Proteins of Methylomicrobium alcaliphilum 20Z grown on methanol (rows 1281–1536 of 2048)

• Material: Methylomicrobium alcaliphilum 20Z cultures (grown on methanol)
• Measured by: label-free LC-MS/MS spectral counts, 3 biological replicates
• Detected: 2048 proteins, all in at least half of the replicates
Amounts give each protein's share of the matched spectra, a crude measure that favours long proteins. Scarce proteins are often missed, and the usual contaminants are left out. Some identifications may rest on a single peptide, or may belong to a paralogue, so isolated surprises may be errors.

• CCE21789.1 (2-amino-4-hydroxy-6-hydroxymethyldihydropteridinepyrophosphokinase): 99 ppm
• CCE22434.1 (putative PLP-dependent transferase): 98 ppm
• WP_014147412.1 (mononuclear molybdenum enzyme YedY): 98 ppm
• WP_014147819.1 (NAD-dependent epimerase): 98 ppm
• CCE22205.1 (PAS/PAC sensor signal transduction histidine kinase): 98 ppm
• CCE25641.1 (protein of unknown function): 98 ppm
• WP_014148057.1 (succinate-semialdehyde dehydrogenase): 98 ppm
• CCE22621.1 (GGDEF domain protein): 98 ppm
• CCE23391.1 (conserved protein of unknown function): 98 ppm
• CCE22219.1 (conserved protein of unknown function): 98 ppm
• CCE25072.1 (arginine decarboxylase, PLP-binding, biosynthetic): 97 ppm
• CCE22817.1 (conserved exported protein of unknown function): 97 ppm
• CCE25327.1 (N-6 DNA methylase): 97 ppm
• WP_014148634.1 (type I-C CRISPR-associated protein Cas8c/Csd1): 97 ppm
• WP_014149623.1 (tRNA threonylcarbamoyladenosine biosynthesis protein TsaB): 97 ppm
• CCE24961.1 (2-polyprenyl-6-methoxyphenol 4-hydroxylase): 96 ppm
• CCE22187.1 (Aldo/keto reductases): 96 ppm
• CCE25685.1 (putative ATPase, MxaR-like protein): 96 ppm
• CCE23660.1 (conserved protein of unknown function): 96 ppm
• CCE22153.1 (3-ketoacyl-CoA thiolase (Fatty acid oxidation complex beta subunit) (Beta-ketothiolase) (Acetyl-CoA acyltransferase)): 96 ppm
• CCE22900.1 (conserved protein of unknown function): 96 ppm
• CCE25148.1 (MxaR protein, predicted ATPase): 96 ppm
• WP_014147209.1 (glycine--tRNA ligase subunit alpha): 96 ppm
• CCE25014.1 (50S ribosomal subunit protein L23): 95 ppm
• CCE24887.1 (Glycerate 2-kinase): 95 ppm
• CCE24414.1 (conserved protein of unknown function): 95 ppm
• CCE24184.1 (Thiol:disulfide interchange protein DsbE): 95 ppm
• CCE24864.1 (putative ATP-dependent helicase HI_0387): 95 ppm
• CCE25546.1 (lipid biosynthetic enzyme, related to human 24-dehydrocholesterol reductase DHCR): 95 ppm
• CCE23765.1 (Type I restriction enzyme M protein (fragment)): 95 ppm
• CCE22250.1 (Anhydro-N-acetylmuramic acid kinase): 95 ppm
• CCE21926.1 (putative toxin secretion ABC transporter ATP-binding protein): 95 ppm
• WP_014147827.1 (phosphate transport system regulatory protein PhoU): 95 ppm
• CCE25307.1 (conserved membrane protein of unknown function): 95 ppm
• WP_014146781.1 (pyridine nucleotide-disulfide oxidoreductase): 95 ppm
• CCE22660.1 (putative Type I secretion outer membrane protein): 94 ppm
• WP_014150152.1 (ATP synthase subunit b 2, partial): 94 ppm
• CCE24673.1 (Cold shock-like protein CspD (CSP-D)): 94 ppm
• CCE23054.1 (Phosphoribosylaminoimidazole carboxylase ATPase subunit): 93 ppm
• CCE25213.1 (conserved protein of unknown function): 93 ppm
• CCE22170.1 (exported protein of unknown function): 93 ppm
• WP_014146598.1 (imidazole glycerol phosphate synthase cyclase subunit): 92 ppm
• CCE23434.1 (formamidase): 92 ppm
• CCE23458.1 (urease alpha subunit): 92 ppm
• CCE22061.1 (Protein-L-isoaspartate O-methyltransferase 2): 92 ppm
• CCE23626.1 (protein of unknown function): 91 ppm
• CCE21849.1 (indole-3-glycerol phosphate synthase (IGPS)): 91 ppm
• CCE24172.1 (Cytidylate kinase (CK) (Cytidine monophosphate kinase) (CMP kinase)): 91 ppm
• CCE22191.1 (Glutathione-regulated potassium-efflux system protein): 91 ppm
• WP_014147417.1 (two-component sensor histidine kinase, partial): 91 ppm
• CCE23191.1 ((R)-citramalate synthase): 91 ppm
• CCE24906.1 (Penicillin-binding protein 1A (PBP-1a) (PBP1a)): 90 ppm
• CCE23333.1 (exported protein of unknown function): 90 ppm
• CCE25326.1 (putative Membrane protein): 90 ppm
• CCE22135.1 (Rhodanese domain protein): 90 ppm
• CCE24763.1 (Hopanoid-associated phosphorylase): 90 ppm
• CCE22560.1 (conserved exported protein of unknown function): 90 ppm
• CCE22929.1 (conserved exported protein of unknown function): 89 ppm
• WP_014146916.1 (U32 family peptidase): 89 ppm
• CCE22131.1 (Putative RNA methyltransferase): 89 ppm
• WP_014148472.1 (lipoprotein releasing system, ATP-binding protein): 89 ppm
• CCE24983.1: 89 ppm
• WP_014148778.1 (hemerythrin): 89 ppm
• CCE23785.1 (protein of unknown function): 89 ppm
• WP_014148348.1 (SAM-dependent methyltransferase): 89 ppm
• CCE23312.1 (polyphosphate kinase (Polyphosphoric acid kinase) (ATP-polyphosphate phosphotransferase)): 89 ppm
• CCE24680.1 (conserved exported protein of unknown function): 89 ppm
• CCE23069.1 (Carboxymuconolactone decarboxylase): 88 ppm
• CCE22848.1 (Oxidoreductase FAD/NAD(P)-binding domain protein): 88 ppm
• CCE22275.1 (L-aspartate oxidase (LASPO) (Quinolinate synthetase B)): 88 ppm
• CCE24392.1 (protein of unknown function): 88 ppm
• CCE23372.1 (conserved protein of unknown function): 88 ppm
• CCE23602.1 (OmpA family protein): 87 ppm
• CCE23034.1 (Transcriptional regulator): 87 ppm
• WP_014150255.1 (two-component system response regulator): 87 ppm
• CCE25680.1 (conserved exported protein of unknown function): 87 ppm
• CCE22683.1 (Chemotaxis protein methyltransferase): 87 ppm
• CCE22023.1 (Transcriptional regulator, TraR/DksA family): 87 ppm
• CCE23305.1 (NADPH-dependent 7-cyano-7-deazaguanine reductase): 87 ppm
• CCE24600.1 (conserved protein of unknown function): 87 ppm
• CCE25772.1 (conserved protein of unknown function (plasmid)): 87 ppm
• CCE25488.1 (Multicopper oxidase family protein): 86 ppm
• CCE24036.1 (conserved protein of unknown function): 86 ppm
• WP_014148169.1 (mechanosensitive ion channel protein MscS): 86 ppm
• CCE24152.1 (Acireductone dioxygenase): 86 ppm
• CCE23057.1 (OmpA/MotB domain protein): 86 ppm
• WP_014147149.1 (ABC transporter ATP-binding protein): 86 ppm
• CCE22386.1 (conserved protein of unknown function): 86 ppm
• CCE24827.1 (Flagellar biosynthesis protein FlhA): 85 ppm
• CCE24734.1 (conserved protein of unknown function): 84 ppm
• WP_014147362.1 (two-component system response regulator, partial): 84 ppm
• CCE24393.1 (exported protein of unknown function): 84 ppm
• CCE24180.1 (Oxygen-independent coproporphyrinogen III oxidase (Coproporphyrinogenase) (Coprogen oxidase)): 84 ppm
• CCE23469.1 (conserved protein of unknown function): 84 ppm
• CCE25425.1 (putative hemin transport protein hmuS): 84 ppm
• WP_014150025.1 (rRNA (cytidine-2'-O-)-methyltransferase): 84 ppm
• WP_014147394.1 (phenylalanine--tRNA ligase subunit alpha): 84 ppm
• CCE21872.1 (conserved protein of unknown function): 83 ppm
• CCE22047.1 (conserved protein of unknown function): 83 ppm
• CCE23316.1 (Conserved protein (Orf20) involved in biosynthesis of tetrahydromethanopterin): 83 ppm
• CCE23863.1 (conserved protein of unknown function): 83 ppm
• WP_014147148.1 (lipopolysaccharide transport periplasmic protein LptA): 83 ppm
• CCE22580.1 (exported protein of unknown function): 82 ppm
• CCE23515.1 (putative Diguanylate cyclase): 82 ppm
• CCE22951.1 (Peptidase M48 Ste24p): 82 ppm
• CCE24435.1 (protein of unknown function): 81 ppm
• CCE24217.1 (Diguanylate cyclase/phosphodiesterase with PAS/PAC sensor(S)): 81 ppm
• CCE22244.1 (putative TonB-dependent receptor): 81 ppm
• WP_014150363.1 (ADP compounds hydrolase NudE): 81 ppm
• CCE24851.1 (conserved protein of unknown function): 81 ppm
• WP_014148465.1 (SsrA-binding protein): 81 ppm
• WP_014148353.1 (agmatine deiminase): 81 ppm
• CCE24170.1 (Integration host factor subunit beta (IHF-beta)): 81 ppm
• CCE22406.1 (conserved protein of unknown function): 81 ppm
• WP_014147014.1 (two-component system response regulator): 81 ppm
• CCE25414.1 (protein of unknown function): 81 ppm
• CCE24933.1 (protein of unknown function): 81 ppm
• WP_014147183.1 (cell division protein ZapD): 81 ppm
• CCE22830.1 (exported protein of unknown function): 80 ppm
• CCE23053.1 (Phosphoribosylaminoimidazole carboxylase catalytic subunit (AIR carboxylase) (AIRC)): 80 ppm
• CCE25065.1 (putative LPS-assembly lipoprotein RlpB precursor): 80 ppm
• WP_014149385.1 (RIP metalloprotease RseP): 80 ppm
• CCE23116.1 (Polysaccharide deacetylase domain protein): 80 ppm
• CCE22463.1 ((S)-2,3-epoxysqualene cyclase): 80 ppm
• CCE23858.1 (protein of unknown function): 80 ppm
• WP_014148470.1 (transcriptional repressor): 79 ppm
• CCE24005.1 (Heat shock protein DnaJ domain protein): 79 ppm
• WP_014147057.1 (iron-sulfur cluster insertion protein ErpA): 79 ppm
• WP_014149307.1 (chemotaxis response regulator protein-glutamate methylesterase): 79 ppm
• WP_014147307.1 (hypothetical protein): 78 ppm
• CCE21822.1 (conserved protein of unknown function): 78 ppm
• CCE23596.1 (putative Diguanylate cyclase): 78 ppm
• CCE24602.1 (conserved protein of unknown function): 78 ppm
• CCE23290.1 (conserved exported protein of unknown function): 78 ppm
• WP_014150248.1 (Co2+/Mg2+ efflux protein ApaG): 78 ppm
• CCE25600.1 (conserved protein of unknown function): 78 ppm
• CCE25774.1 (conserved protein of unknown function (plasmid)): 77 ppm
• CCE23108.1 (exported protein of unknown function): 77 ppm
• CCE23800.1 (Serine/threonine protein kinase (modular protein)): 77 ppm
• CCE25511.1 (6-phosphogluconolactonase): 77 ppm
• WP_014149208.1 (Fe-S cluster assembly transcriptional regulator IscR): 77 ppm
• WP_014146788.1 (MBL fold metallo-hydrolase): 77 ppm
• CCE24188.1 (heme exporter protein, cytochrome c-type biogenesis protein): 77 ppm
• CCE22512.1 (Surface antigen (D15)): 77 ppm
• CCE22920.1 (Lipase): 75 ppm
• CCE24996.1 (Preprotein translocase SecY subunit): 75 ppm
• CCE24358.1 (conserved protein of unknown function): 75 ppm
• CCE25656.1 (Magnesium transporter): 75 ppm
• CCE23342.1 (V-type ATP synthase subunit A): 75 ppm
• CCE23581.1 (ADP-ribose pyrophosphatase): 75 ppm
• WP_014148468.1 (hypothetical protein): 75 ppm
• CCE24221.1 (OmpA/MotB domain protein): 75 ppm
• CCE23530.1 (Methyltransferase type 11): 75 ppm
• CCE25219.1 (Putative hippurate hydrolase protein HipO (Benzoylglycine amidohydrolase) (Hippuricase)): 75 ppm
• CCE22228.1 (Alanine dehydrogenase): 75 ppm
• CCE25797.1 (conserved protein of unknown function (plasmid)): 74 ppm
• WP_014150022.1 (16S rRNA (cytosine(1402)-N(4))-methyltransferase): 74 ppm
• WP_014149375.1 (hypothetical protein): 74 ppm
• CCE24037.1 (Tetratricopeptide TPR_2 repeat protein (fragment)): 74 ppm
• WP_014148536.1 (hypothetical protein): 73 ppm
• CCE24643.1 (conserved exported protein of unknown function): 73 ppm
• CCE23830.1 (putative cytochrome oxidase assembly protein): 73 ppm
• CCE22835.1 (conserved exported protein of unknown function): 73 ppm
• CCE23403.1 (Lysophospholipase-like protein): 73 ppm
• WP_014147261.1 (acyl-[acyl-carrier-protein]--UDP-N-acetylglucosamine O-acyltransferase): 73 ppm
• CCE22894.1 (protein of unknown function): 73 ppm
• WP_014150156.1 (tRNA-specific adenosine deaminase): 73 ppm
• CCE25228.1 (Alkaline phosphatase): 73 ppm
• CCE23847.1 (CRISPR-associated protein Cas5, Dvulg subtype): 73 ppm
• CCE21959.1 (protein of unknown function): 73 ppm
• CCE22602.1 (Flagellar motor switch protein FliG): 73 ppm
• CCE23113.1 (putative Polysaccharide chain length determinant protein): 73 ppm
• CCE24835.1 (Flagellar basal body-associated protein FliL): 72 ppm
• CCE23300.1 (ABC-type uncharacterized transport system): 72 ppm
• CCE24147.1 (protein of unknown function): 72 ppm
• CCE24650.1 (conserved exported protein of unknown function): 72 ppm
• WP_014150125.1 (type I-E CRISPR-associated protein Cas6/Cse3/CasE): 72 ppm
• CCE24300.1 (Lytic transglycosylase catalytic): 72 ppm
• WP_014147997.1 (precorrin-2 C(20)-methyltransferase): 72 ppm
• CCE22803.1 (conserved protein of unknown function): 72 ppm
• CCE23969.1 (putative Ribonuclease T(1)): 72 ppm
• WP_014149218.1 (elongation factor P): 72 ppm
• CCE24202.1 (putative Bacterial regulatory protein, Crp): 72 ppm
• CCE21929.1 (Inorganic pyrophosphatase): 72 ppm
• CCE24009.1 (putative ABC transporter, ATPase): 72 ppm
• CCE25227.1 (Inositol monophosphatase): 72 ppm
• WP_014150052.1 (non-canonical purine NTP pyrophosphatase): 72 ppm
• CCE23494.1 (Ribosomal RNA large subunit methyltransferase J (rRNA (uridine-2'-O-)-methyltransferase) (23S rRNA methyltransferase)): 72 ppm
• WP_014146621.1 (multifunctional CCA tRNA nucleotidyl transferase/2'3'-cyclic phosphodiesterase/2'nucleotidase/phosphatase): 72 ppm
• CCE22558.1 (Uncharacterized transporter HI_0895): 72 ppm
• CCE22128.1 (bifunctional GDP-fucose synthetase (GDP-4-dehydro-6-deoxy-D-mannose epimerase): 71 ppm
• CCE24303.1 (conserved protein of unknown function): 71 ppm
• WP_014147340.1 (DNA-binding response regulator): 71 ppm
• CCE25596.1 (conserved protein of unknown function): 71 ppm
• WP_014147430.1 (tRNA pseudouridine(55) synthase): 71 ppm
• WP_014147243.1 (LPS biosynthesis protein): 71 ppm
• CCE21876.1 (Penicillin-insensitive murein endopeptidase): 71 ppm
• WP_014150099.1 (hypothetical protein): 71 ppm
• CCE22366.1 (conserved protein of unknown function): 70 ppm
• CCE23982.1 (Methyltransferase small): 70 ppm
• CCE24456.1 (Phosphoadenosine phosphosulfate reductase): 70 ppm
• WP_014148864.1 (DNA polymerase III, subunit gamma and tau): 69 ppm
• CCE23861.1 (conserved protein of unknown function): 69 ppm
• WP_014149883.1 (outer membrane lipoprotein carrier protein LolA): 69 ppm
• WP_014148046.1 (bifunctional ADP-dependent (S)-NAD(P)H-hydrate dehydratase/NAD(P)H-hydrate epimerase): 69 ppm
• CCE22075.1 (putative NADH dehydrogenase): 69 ppm
• WP_014148761.1 (ribosomal protein L11 methyltransferase): 68 ppm
• CCE22530.1 (conserved exported protein of unknown function): 67 ppm
• WP_014147502.1 (two-component system response regulator): 67 ppm
• CCE22340.1 (putative 3-Deoxy-D-manno-octulosonate 8-phosphate (KDO 8-P phosphatase) kdsC-like): 67 ppm
• CCE24960.1 (Protein visC): 67 ppm
• WP_014150340.1 (electron transport complex subunit RsxE): 67 ppm
• CCE22432.1 (conserved protein of unknown function): 67 ppm
• WP_014147297.1 (gamma-glutamyl-phosphate reductase): 67 ppm
• CCE23163.1 (ATP-dependent RNA helicase srmB): 67 ppm
• WP_014147736.1 (prepilin-type N-terminal cleavage/methylation domain-containing protein): 67 ppm
• CCE24208.1 (putative stress response protein CsbD-like): 67 ppm
• CCE23489.1 (Membrane carboxypeptidase): 67 ppm
• CCE23874.1 (conserved exported protein of unknown function): 66 ppm
• CCE25067.1 (Histidine kinase): 66 ppm
• WP_014146923.1 (DUF2063 domain-containing protein): 66 ppm
• CCE23314.1 (Dihydropteroate synthase): 66 ppm
• CCE23937.1 (Diguanylate cyclase): 66 ppm
• WP_014147520.1 (thiamine phosphate synthase): 66 ppm
• CCE24440.1 (Iron-binding protein iscA (Iron-sulfur cluster assembly protein)): 66 ppm
• CCE24117.1 (Replicative DNA helicase): 66 ppm
• CCE25571.1 (membrane protein of unknown function): 66 ppm
• CCE24623.1 (Phosphatidate cytidylyltransferase): 66 ppm
• WP_014148085.1 (polyketide synthase): 66 ppm
• CCE22157.1 (tRNA methyl transferase-like protein): 66 ppm
• CCE24136.1 (conserved protein of unknown function): 66 ppm
• CCE25178.1 (Histidine triad (HIT) protein): 66 ppm
• CCE24102.1 (Sulphate transporter): 66 ppm
• CCE25803.1 (DNA topoisomerase 3 (plasmid)): 65 ppm
• CCE24455.1 (Glutamate--cysteine ligase): 65 ppm
• CCE24122.1 (Transcriptional regulator, TetR family): 65 ppm
• CCE23255.1 (DNA mismatch repair protein MutL): 65 ppm
• CCE23878.1 (putative transcriptional regulator, Crp/Fnr family): 65 ppm
• WP_014150233.1 (cytochrome c): 65 ppm
• WP_014149997.1 (bifunctional riboflavin kinase/FMN adenylyltransferase): 65 ppm
• CCE22103.1 (putative TrkA-N domain protein): 65 ppm
• CCE24699.1 (Carboxylesterase 2): 64 ppm
• WP_014148450.1 (hydrogenase accessory protein HypB): 64 ppm
• CCE25247.1 (50S ribosomal subunit protein L21): 64 ppm
• WP_014146570.1 (serine/threonine protein kinase): 64 ppm
• CCE25121.1 (conserved protein of unknown function): 64 ppm
• WP_014149557.1 (two-component system response regulator): 64 ppm
• CCE24095.1 (RND transporter, HAE1/HME family, permease protein): 64 ppm
• WP_014146783.1 (cytochrome bd oxidase subunit I): 64 ppm
• CCE23380.1 (gluconolactonase): 64 ppm
• CCE25489.1 (putative Divergent AAA domain family): 64 ppm
• CCE23170.1 (N-(5'-phosphoribosyl)anthranilate isomerase (PRAI)): 64 ppm
• WP_014148369.1 (molybdenum cofactor guanylyltransferase): 64 ppm
• CCE24666.1 (protein of unknown function): 64 ppm
• CCE24288.1 (conserved protein of unknown function): 64 ppm
• CCE21740.1 (protein of unknown function): 63 ppm